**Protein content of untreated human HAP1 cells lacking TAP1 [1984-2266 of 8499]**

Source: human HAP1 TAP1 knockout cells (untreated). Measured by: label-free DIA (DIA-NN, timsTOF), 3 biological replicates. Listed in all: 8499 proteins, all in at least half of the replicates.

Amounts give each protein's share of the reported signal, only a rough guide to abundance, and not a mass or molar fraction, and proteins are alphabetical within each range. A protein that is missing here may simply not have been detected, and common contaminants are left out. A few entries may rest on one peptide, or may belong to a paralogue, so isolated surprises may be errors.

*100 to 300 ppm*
Gene name	Accession
DTD1	Q8TEA8
KAT8	Q9H7Z6
MPP1	Q00013
PELO	Q9BRX2
RBMX2	Q9Y388
UBR4	Q5T4S7

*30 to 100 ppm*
Gene	Accession
ABCC1	P33527
ABRACL	Q9P1F3
ACOX1	Q15067
ADNP	Q9H2P0
AGA	P20933
AGFG1	P52594
AIP	O00170
AKT1	P31749
ALDOC	P09972
ALPL	P05186
ANKZF1	Q9H8Y5
ANLN	Q9NQW6
ANXA4	P09525
AP3D1	O14617
ARAF	P10398
ARMT1	Q9H993
ATL2	Q8NHH9
ATP11C	Q8NB49
ATP1B1	P05026
ATP6AP1	Q15904
BCAM	P50895
BLM	P54132
BUB1B	O60566
BUD31	P41223
CAB39	Q9Y376
CAPN2	P17655
CASK	O14936
CASP7	P55210
CC2D1A	Q6P1N0
CCNA2	P20248
CD63	P08962
CDC40	O60508
CDK2	P24941
CDK4	P11802
CDK5RAP3	Q96JB5
CDK7	P50613
CENPV	Q7Z7K6
CGGBP1	Q9UFW8
CHCHD3	Q9NX63
CHD1	O14646
CHMP2B	Q9UQN3
CHPT1	Q8WUD6
CLPP	Q16740
CMTR1	Q8N1G2
CNOT3	O75175
CNPY2	Q9Y2B0
COPRS	Q9NQ92
COPZ1	P61923
COX15	Q7KZN9
CPOX	P36551
CRYZ	Q08257
CTR9	Q6PD62
CUEDC2	Q9H467
CYRIB	Q9NUQ9
CZIB	Q9NWV4
DCPS	Q96C86
DDAH1	O94760
DDX56	Q9NY93
DFFA	O00273
DHRS7	Q9Y394
DHX36	Q9H2U1
DIMT1	Q9UNQ2
DLGAP5	Q15398
DNAJC9	Q8WXX5
DOCK7	Q96N67
DPF2	Q92785
DPM1	O60762
DPY30	Q9C005
EFHD2	Q96C19
EHD4	Q9H223
EIF2B2	P49770
EIF2B4	Q9UI10
EIF2B5	Q13144
EIF4A2	Q14240
ELP1	O95163
ERCC6L	Q2NKX8
EXOSC5	Q9NQT4
EXOSC7	Q15024
FAF2	Q96CS3
FANCD2	Q9BXW9
FHL1	Q13642
FNTB	P49356
FUCA1	P04066
FXR2	P51116
GABPA	Q06546
GALNT2	Q10471
GATD1	Q8NB37
GCDH	Q92947
GID8	Q9NWU2
GINS2	Q9Y248
GLYR1	Q49A26
GNB4	Q9HAV0
GNL2	Q13823
GPHN	Q9NQX3
HAGH	Q16775
HBS1L	Q9Y450
HDDC2	Q7Z4H3
HDHD5	Q9BXW7
HEBP1	Q9NRV9
HEBP2	Q9Y5Z4
HELLS	Q9NRZ9
HEXB	P07686
HIP1	O00291
HLTF	Q14527
HMGN4	O00479
HSPA1L	P34931
IDH3G	P51553
IGF2BP2	Q9Y6M1
ILVBL	A1L0T0
INCENP	Q9NQS7
IPO8	O15397
IRF2BP1	Q8IU81
ITFG1	Q8TB96
KIF22	Q14807
KIFBP	Q96EK5
KPNA1	P52294
KRR1	Q13601
KYAT3	Q6YP21
LAMTOR2	Q9Y2Q5
LARP4	Q71RC2
LEO1	Q8WVC0
LGALS3BP	Q08380
LIMA1	Q9UHB6
LPCAT1	Q8NF37
LRRC1	Q9BTT6
LSM1	O15116
LSM12	Q3MHD2
LSM7	Q9UK45
LUC7L3	O95232
LYPLA2	O95372
M6PR	P20645
MAGT1	Q9H0U3
MAP3K4	Q9Y6R4
MAPK14	Q16539
MCCC2	Q9HCC0
MED1	Q15648
MINPP1	Q9UNW1
MLEC	Q14165
MRPL24	Q96A35
MRPS16	Q9Y3D3
MRPS2	Q9Y399
MRPS31	Q92665
MRPS7	Q9Y2R9
MRPS9	P82933
MSI1	O43347
MT1E	P04732
MTFP1	Q9UDX5
MYO1C	O00159
NDUFA2	O43678
NIT2	Q9NQR4
NOL10	Q9BSC4
NOL11	Q9H8H0
NOP16	Q9Y3C1
NPC2	P61916
NPLOC4	Q8TAT6
NT5DC1	Q5TFE4
NUCKS1	Q9H1E3
NUP188	Q5SRE5
NUP62	P37198
OCRL	Q01968
OSBPL8	Q9BZF1
OSTC	Q9NRP0
OTX2	P32243
PAK1	Q13153
PAK4	O96013
PAM16	Q9Y3D7
PARN	O95453
PEPD	P12955
PGP	A6NDG6
PKN1	Q16512
PLOD1	Q02809
POGLUT3	Q7Z4H8
POGZ	Q7Z3K3
POLR1A	O95602
POLR1C	O15160
PPAN	Q9NQ55
PPHLN1	Q8NEY8
PPP1R10	Q96QC0
PPP1R8	Q12972
PPP4R1	Q8TF05
PRIM1	P49642
PRKD2	Q9BZL6
PROCR	Q9UNN8
PRP4K	Q13523
PRPF38A	Q8NAV1
PRPS2	P11908
PRRC1	Q96M27
PSMF1	Q92530
PTGFRN	Q9P2B2
PTGR1	Q14914
PTK2	Q05397
PTPN1	P18031
PURA	Q00577
PUS1	Q9Y606
RAB1A	P62820
RAB5A	P20339
RAB8A	P61006
RAB8B	Q92930
RABGGTB	P53611
RAP1B	P61224
RB1	P06400
RBM12B	Q8IXT5
RBM17	Q96I25
RBM28	Q9NW13
RBM34	P42696
REEP5	Q00765
RER1	O15258
RNASEH2A	O75792
RNASEH2C	Q8TDP1
RNF214	Q8ND24
RP2	O75695
RPS6KA3	P51812
RRAGC	Q9HB90
SAMHD1	Q9Y3Z3
SCAF8	Q9UPN6
SDCBP	O00560
SEC16A	O15027
SEC24B	O95487
SEPTIN8	Q92599
SHCBP1	Q8NEM2
SHPK	Q9UHJ6
SKIC3	Q6PGP7
SLC7A1	P30825
SLTM	Q9NWH9
SMARCD1	Q96GM5
SMCHD1	A6NHR9
SMPD4	Q9NXE4
SMYD5	Q6GMV2
SNTB2	Q13425
SORT1	Q99523
SPG21	Q9NZD8
SPNS1	Q9H2V7
SRC	P12931
SRP54	P61011
STAMBP	O95630
STOM	P27105
STRIP1	Q5VSL9
STXBP1	P61764
SUPT5H	O00267
SYNE2	Q8WXH0
TACO1	Q9BSH4
TFCP2	Q12800
THOC1	Q96FV9
TIMM50	Q3ZCQ8
TMED5	Q9Y3A6
TMEM30A	Q9NV96
TNKS1BP1	Q9C0C2
TNPO2	O14787
TNPO3	Q9Y5L0
TRAPPC4	Q9Y296
TSG101	Q99816
TTC28	Q96AY4
UBA5	Q9GZZ9
UBE2Q1	Q7Z7E8
UBE3A	Q05086
UBR7	Q8N806
UCHL3	P15374
URM1	Q9BTM9
UTP14A	Q9BVJ6
UTP15	Q8TED0
VAPB	O95292
VKORC1	Q9BQB6
VPS25	Q9BRG1
VTA1	Q9NP79
WASF2	Q9Y6W5
WASL	O00401
WBP2	Q969T9
WDR33	Q9C0J8
WIZ	O95785
YES1	P07947
YME1L1	Q96TA2
YTHDC1	Q96MU7
ZC3H11A	O75152
ZCCHC8	Q6NZY4
ZMYM3	Q14202
ZNF428	Q96B54
ZNF512	Q96ME7